**Nle1 Notchless protein homolog 1 in Mus musculus**

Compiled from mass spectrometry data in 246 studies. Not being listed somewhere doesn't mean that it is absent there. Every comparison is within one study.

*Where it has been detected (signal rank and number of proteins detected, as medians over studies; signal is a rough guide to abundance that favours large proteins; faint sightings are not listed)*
N9 microglia; rank 910 of 6300 (1 study)
Hoxb8-derived macrophages; rank 960 of 4300 (1 study)
fetal liver HSPCs; rank 930 of 3800 (1 study)
IMG microglial cells; rank 1400 of 7700 (2 studies, 1300 to 1600)
gastruloids; rank 1200 of 5000 (1 study)
embryo; rank 1200 of 5400 (2 studies, 610 to 1900)
immortalized macrophages; rank 1200 of 4900 (1 study)
blastocyst; rank 1300 of 5100 (2 studies, 580 to 2000)
MH22a cells; rank 1400 of 6300 (1 study)
B16-F10 cells; rank 1500 of 7400 (1 study)
morula; rank 1200 of 4300 (2 studies, 730 to 1600)
blood progenitor cells; rank 1600 of 8300 (1 study)
muscle satellite cells; rank 940 of 2700 (1 study)
ML-1 cells; rank 1500 of 7000 (1 study)
neuroblastoma tumor; rank 1800 of 8200 (2 studies, 1600 to 1900)
RAW264.7 cells; rank 1400 of 5100 (4 studies, 1200 to 2800)
activated B cells; rank 1800 of 7800 (2 studies, 1600 to 2000)
preCFU-E bone marrow progenitors; rank 1400 of 4400 (1 study)
activated CD4+ T cells; rank 1500 of 4600 (2 studies, 1400 to 1500)
Ba/F3 cells; rank 1500 of 4900 (3 studies, 950 to 2100)
T cells; rank 1700 of 6100 (3 studies, 1000 to 2200)
CD8+ T cells; rank 1800 of 6600 (13 studies, middle half 1400 to 2400)
BV-2 cells; rank 1700 of 6100 (4 studies, 1300 to 2500)
embryonic stem cells; rank 1600 of 5000 (25 studies, middle half 1400 to 1800)
NSC-34 cells; rank 1800 of 6300 (1 study)
naive CD8+ T cells; rank 1600 of 4700 (2 studies, 1500 to 1800)
cytotoxic T cells; rank 2000 of 6600 (5 studies, 1400 to 2600)
Pfa1 cells; rank 1600 of 4100 (1 study)
retinal progenitor cells; rank 1700 of 4700 (1 study)
pancreatic cancer organoids; rank 1800 of 5100 (1 study)
spleen T cells; rank 1400 of 3300 (1 study)
BMA3.1A7 cells; rank 1900 of 5500 (1 study)
B16 cells; rank 1900 of 5600 (1 study)
LLC cells; rank 1900 of 5500 (1 study)
preMegE bone marrow progenitors; rank 1700 of 4200 (1 study)
leukemia stem cells; rank 2000 of 6100 (2 studies, 1700 to 2300)
head; rank 2000 of 5800 (1 study)
somites; rank 2300 of 7500 (1 study)
lymph node T cells; rank 2200 of 7000 (1 study)
Neuro-2a cells; rank 2300 of 7200 (2 studies, 1600 to 3000)
LM3 cells; rank 2100 of 5800 (1 study)
late 2-cell embryo; rank 2000 of 5200 (2 studies, 1200 to 2800)
C2C12 cells; rank 2100 of 6100 (2 studies, 1800 to 2500)
Th2 cells; rank 2400 of 7200 (2 studies, 2300 to 2400)
anterior presomitic mesoderm; rank 2400 of 7500 (1 study)
CD4+ T cells; rank 2400 of 7100 (7 studies, 2100 to 4100)
posterior presomitic mesoderm; rank 2500 of 7400 (1 study)
immortalized bone marrow-derived macrophages; rank 2100 of 5100 (3 studies, 1400 to 3400)
Pfa1 embryonic fibroblasts; rank 1500 of 2800 (1 study)
late 1-cell embryo; rank 2200 of 5200 (2 studies, 1300 to 3000)
B cells; rank 2500 of 6800 (2 studies, 2300 to 2700)
MPC3 cells; rank 1500 of 2500 (1 study)
thymus; rank 2700 of 7800 (3 studies, 1600 to 3900)
iKras PDAC cells; rank 2200 of 5100 (1 study)
MutuDC cells; rank 2500 of 6400 (1 study)
pre-B cells; rank 1700 of 3000 (2 studies, 1600 to 1800)
neural stem cells; rank 2400 of 6000 (2 studies, 1600 to 3200)
lung tumor-derived cells; rank 1400 of 2000 (1 study)
pluripotent stem cells; rank 2700 of 7000 (1 study)
NIH-3T3 cells; rank 2300 of 5300 (6 studies, 760 to 3100)
bEnd.3 cells; rank 2300 of 5300 (2 studies, 1800 to 2800)
primary myoblasts; rank 2300 of 5000 (2 studies, 2200 to 2400)
MII oocytes; rank 2300 of 5200 (2 studies, 1300 to 3400)
RAW264.7 cells (Mus musculus with Streptococcus suis); rank 1700 of 2800 (1 study)
naive CD4+ T cells; rank 2000 of 3800 (3 studies, 2000 to 2100)
Th17 cells; rank 2200 of 4600 (2 studies, 1600 to 2800)
small cell lung cancer cells; rank 2500 of 5700 (1 study)
3T3-L1 adipocytes; rank 1800 of 3000 (1 study)
mammary tumor cells; rank 1800 of 2700 (1 study)
γδT17 cells; rank 2700 of 6100 (1 study)
Hepa 1-6 cells; rank 2700 of 6100 (2 studies, 2600 to 2800)
NCU10K cells; rank 2100 of 3600 (1 study)
J774A.1 cells; rank 2700 of 5900 (1 study)
neocortex; rank 2500 of 5100 (1 study)
AML cells; rank 2700 of 5600 (1 study)
mIMCD-3 cells; rank 2600 of 5100 (2 studies, 2500 to 2600)
small intestine; rank 2700 of 5200 (1 study)
colon epithelial cells; rank 2900 of 6200 (2 studies, 2400 to 3400)
tenocytes; rank 3000 of 6200 (1 study)
embryo head; rank 3200 of 7400 (1 study)
ovary; rank 3200 of 6900 (2 studies, 3100 to 3300)
E0771 cells; rank 3000 of 6000 (1 study)
embryonic fibroblasts; rank 3100 of 6400 (18 studies, middle half 2500 to 3400)
lineage-negative bone marrow cells; rank 2500 of 4000 (1 study)
T-cell blasts; rank 2500 of 4100 (1 study)
fibroblasts; rank 3100 of 6400 (2 studies, 2600 to 3700)
mast cells; rank 3200 of 6600 (1 study)
cortical astrocytes; rank 3200 of 6500 (1 study)
spleen B cells; rank 3100 of 5900 (2 studies, 2900 to 3300)
pancreas; rank 3400 of 7400 (2 studies, 3400 to 3500)
spermatogonia; rank 3100 of 5900 (2 studies, 2400 to 3700)
bone marrow-derived macrophages; rank 3200 of 6400 (4 studies, 2700 to 4100)
microglia; rank 2800 of 4900 (2 studies, 1200 to 4500)
CLU177 cells; rank 2600 of 4100 (1 study)
activated splenocytes; rank 2900 of 5000 (1 study)
intestinal organoids; rank 3000 of 5300 (2 studies, 2800 to 3300)
muscle stem cells; rank 3500 of 6900 (1 study)
marginal zone B cells; rank 3000 of 4900 (1 study)
splenic marginal zone B cells; rank 3000 of 4900 (1 study)
Hoxb8 progenitor cells; rank 2900 of 4800 (1 study)
spleen; rank 3900 of 7800 (8 studies, middle half 3500 to 4600)
spermatocytes; rank 3700 of 7000 (1 study)
oocytes; rank 3100 of 4700 (2 studies, 2400 to 3700)
spinal cord macrophages; rank 4100 of 8400 (1 study)
pancreatic epithelial cells; rank 3300 of 5400 (1 study)
blood myeloid cells; rank 3500 of 6000 (1 study)
hematopoietic progenitor cells; rank 3700 of 6600 (1 study)
cardiac outflow tract; rank 3600 of 6200 (1 study)
lung adenocarcinoma cells; rank 3400 of 5500 (1 study)
kidney; rank 3900 of 6800 (1 study)
intestinal epithelial cells; rank 4000 of 7300 (1 study)
CGR8 cells; rank 3700 of 6000 (1 study)
cancer-associated fibroblasts; rank 3600 of 5500 (1 study)
podocytes; rank 4100 of 7400 (1 study)
bone marrow; rank 4200 of 7600 (2 studies, 3200 to 5200)
pancreatic cancer cells; rank 4100 of 7100 (1 study)
skin fibroblasts; rank 3600 of 5400 (1 study)
retina; rank 4200 of 7500 (2 studies, 3800 to 4700)
peritoneal macrophages; rank 4100 of 6800 (1 study)
liver; rank 4100 of 7100 (3 studies, 4100 to 4900)
primary neurons; rank 4800 of 9200 (1 study)
preosteoclasts; rank 3700 of 5600 (1 study)
testis; rank 4700 of 8400 (3 studies, 4600 to 5700)
colon; rank 5000 of 9400 (2 studies, 4900 to 5100)
large intestine; rank 4500 of 7300 (1 study)
bone marrow inflammatory monocytes; rank 4400 of 6700 (1 study)
round spermatids; rank 4500 of 7000 (1 study)
cultured microglia; rank 4600 of 7000 (1 study)
thoracic aorta; rank 4900 of 7900 (1 study)
pancreatic islets; rank 5100 of 8500 (2 studies, 5000 to 5200)
stomach; rank 4800 of 7100 (1 study)
hepatoma cells; rank 5400 of 8600 (1 study)
hippocampus; rank 5700 of 8400 (1 study)
glomeruli; rank 6500 of 9700 (1 study)

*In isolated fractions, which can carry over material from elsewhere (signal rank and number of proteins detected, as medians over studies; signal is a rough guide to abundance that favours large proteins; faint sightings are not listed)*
embryonic stem cells, chromatin; rank 680 of 3500 (5 studies, 320 to 1300)
embryonic stem cells, nuclear extract; rank 760 of 3200 (2 studies, 680 to 830)
embryonic stem cells, cytosol; rank 840 of 3300 (1 study)
embryonic stem cells, nucleus; rank 1200 of 6700 (1 study)
stem cells, chromatin; rank 1000 of 4300 (1 study)
mesothelial cells, cytosol; rank 1000 of 4200 (1 study)
early differentiated embryonic stem cells, chromatin; rank 1100 of 4200 (1 study)
mesothelial cells, membranes; rank 1500 of 6000 (1 study)
C2C12 cells, cytoplasm; rank 1600 of 6900 (1 study)
pluripotent stem cells, chromatin; rank 1600 of 5600 (1 study)
bone marrow, cytoplasm; rank 2000 of 7300 (1 study)
bone marrow, membranes; rank 2500 of 8900 (1 study)

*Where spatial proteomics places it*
cytosol (UniProt gives nucleus and nucleolus); RAW264.7 cells
cytoplasm (UniProt gives nucleus and nucleolus); liver

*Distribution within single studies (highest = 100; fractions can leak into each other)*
thymus 100, spleen 43
blastocyst 100, morula 78, 8-cell embryo 61, 4-cell embryo 46, down to late 1-cell embryo 36
BV-2 cells 100, microglia 19, cultured microglia 14
fractions of neural stem cells: cytosol 100, whole 58, nucleus 40

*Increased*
primary B cells from mouse lymph nodes, activated in culture; LPS + IL-4 stimulation vs naive: 2.9-fold (n=3)
primary B cells from mouse lymph nodes; activated vs naive: 2.9-fold (n=3)
CD19+ B cells sorted from lymph nodes of adult C57BL/6 mice; LPS and IL-4 (24 h) vs naive: 2.2-fold (n=3)
B cells purified from lymph nodes of adult C57BL/6 mice; anti-CD40 + IL-4 (40 h) vs naive: 1.5-fold (n=3)
B cells purified from lymph nodes of adult C57BL/6 mice; anti-IgM (40 h) vs naive: 1.8-fold (n=3)
B cells purified from lymph nodes of adult C57BL/6 mice; anti-IgM + anti-CD40 (40 h) vs naive: 2.1-fold (n=3)
B cells purified from lymph nodes of adult C57BL/6 mice; anti-IgM + anti-CD40 + IL-4 (40 h) vs naive: 1.8-fold (n=3)
blastocysts from C57BL/6J female x PWK/PhJ male mice, cultured in vitro from 8-cell embryos vs full-grown oocytes of C57BL/6J female mice; blastocyst vs full-grown oocyte: quantified only in Blastocyst (n=2)
flow-sorted bone marrow neutrophils of adult mice; Candida albicans infection (5 days) vs PBS injection: 2.5-fold (n=3)
sorted CD45-intermediate B220-intermediate IgM-negative pro- and pre-B cell precursors from bone marrow of mice; leukemia with heterozygous mutant IL7R vs control pro/pre-B cells: 2.5-fold (n=3)
sorted CD45-intermediate B220-intermediate IgM-negative pro- and pre-B cell precursors from bone marrow of mice; leukemia with homozygous mutant IL7R vs control pro/pre-B cells: 2.5-fold (n=3)
CD8+ T cells from wild-type mice; CD3/CD28 stimulation for 48 h vs not stimulated, Foxk1 knockout: 1.5-fold (n=4)
EpCAM+ colonic epithelial cells sorted from distal colon of C57BL/6 mice; wild-type C. rodentium-attached cells (6 dpi) vs uninfected: 1.7-fold (n=3)
EpCAM+ colonic epithelial cells sorted from distal colon of C57BL/6 mice; CRM12 C. rodentium-attached cells (6 dpi) vs uninfected: 2-fold (n=3)
mouse embryonic fibroblasts and early iPSC colonies during reprogramming with Yamanaka factors; day 3 vs day 0 of reprogramming, wild-type: 2.7-fold (n=3)
mouse embryonic fibroblasts and early iPSC colonies during reprogramming with Yamanaka factors; day 3 vs day 0 of reprogramming, CYLD-deficient: 1.9-fold (n=3)
mouse embryonic stem cells (E14TG2a) differentiated towards epiblast-like cells; 72 h of epiblast-like cell induction vs untreated: 1.7-fold (n=4)
mouse E14Tg2a embryonic stem cells; serum/LIF steady state vs 2iL ground state: 1.8-fold (n=3)
mouse E14Tg2a embryonic stem cells; epiblast-like stem cells (72 h) vs 2iL ground state: 1.8-fold (n=3)
mouse E14Tg2a embryonic stem cells; 2iL to serum/LIF for 3 days vs 2iL: 2-fold (n=3)
mouse E14Tg2a embryonic stem cells; 2iL to serum/LIF for 7 days vs 2iL: 1.7-fold (n=3)
medium conditioned for 24 h by gonadal white adipose tissue adipocytes from high-fat-diet-fed mice; medium from Atg7 knockout adipocytes vs medium from wild type adipocytes, both on high-fat diet: 1.5-fold (n=4)
intestinal epithelial cells isolated from the colon of mice; wild-type Citrobacter rodentium infection vs uninfected: 2.5-fold (n=2)
liver of mice; liver-specific Lonp1 knockout vs wild type: quantified only in Lonp1 knockout (n=3)
CD11b-positive microglia isolated from cerebrum of mice; APP NL-G-F knock-in vs wild type, 12 months old: 1.9-fold (n=3)
naive CD4+ T cells purified from spleens of mice; 24 h activation with anti-CD3/CD28 vs resting, young mice: 3.2-fold (n=3)
mouse NIH/3T3 fibroblasts; cycloheximide vs control: 1.9-fold (n=4)
germinal vesicle oocytes of Padi6 mutant mice; Padi6 homozygous knockout vs Padi6 heterozygous: 1.7-fold (n=3)
cultured NG2-positive pericytes from mouse skin; siRNA knockdown vs negative control siRNA: 1.8-fold (n=3)
right ventricle of mice; Pkp2 conditional knockout vs control: 1.8-fold (n=5)
sciatic nerve of 4-week-old male mice; spared nerve injury vs sham surgery, 14 days after: 1.5-fold (n=6)
in vitro differentiated Th17 T cells from mouse; Stat3 S727 mutant vs wild type: 1.7-fold (n=4)

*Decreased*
EpCAM+ colonic epithelial cells sorted from distal colon of C57BL/6 mice; C. rodentium-attached vs non-attached cells, wild-type infection at 6 dpi: 1.9-fold (n=3)
EpCAM+ colonic epithelial cells sorted from distal colon of C57BL/6 mice; C. rodentium-attached vs non-attached cells, CRM12 infection at 6 dpi: 1.5-fold (n=3)
chromatin purified by SPACE from 46C mouse embryonic stem cells; 2i + LIF medium vs serum + LIF medium: 1.8-fold (n=2)
mini-gut organoids grown from mouse Lgr5+ intestinal stem cells in Matrigel; differentiated enterocyte-like state (Wnt inhibition with IWP-2) vs crypt-like state (Wnt stimulation with CHIR99021): 2-fold (n=3)
mini-gut organoids grown in Matrigel from mouse Lgr5+ intestinal stem cells; differentiated (Wnt inhibition, IWP-2) vs crypt-like (Wnt stimulation, CHIR99021): 2.1-fold (n=3)
kidney of C57BL/6J mice; 4 weeks vs 1 week of age: 4.8-fold (n=10)
peptidisc membrane protein library from liver of mice; high-fat diet with ethanol in drinking water vs untreated: 2.1-fold (n=3)
macrophages differentiated in culture from mouse Hoxb8 progenitors with M-CSF; poly(I:C) (10 µg/ml, 24 h) vs untrained: 1.8-fold (n=4)
cultured primary mouse mast cells; IgE and IL-33 vs untreated: 1.6-fold (n=4)
cultured primary mouse mast cells; IL-4 and IL-33 vs untreated: 1.9-fold (n=4)
cultured primary mouse mast cells; IgE, IL-4 and IL-33 vs untreated: 1.8-fold (n=4)
mouse MH22a hepatoma cells; tirapazamine-resistant subline (kept in 5 µM tirapazamine) vs parental line: 1.5-fold (n=3)
oocytes isolated from mouse ovaries; postnatal day 5 vs day 2: 1.5-fold (n=6)
sorted male germ cells from mouse testis; early diplotene vs late pachytene spermatocytes: 1.5-fold (n=3)

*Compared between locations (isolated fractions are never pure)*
Mus musculus membranes; lung vs liver: 3.1-fold lower (n=3)
mouse neural stem cells; nucleus vs cytosol: 2.6-fold lower (n=4)
Mus musculus T-cell blasts; TIS vs parental cell lysate: 20-fold lower (n=3)
Mus musculus T-cell blasts; exosomes vs parental cell lysate: 1.9-fold lower (n=3)
Mus musculus; thymus vs spleen: 2.1-fold higher (n=3)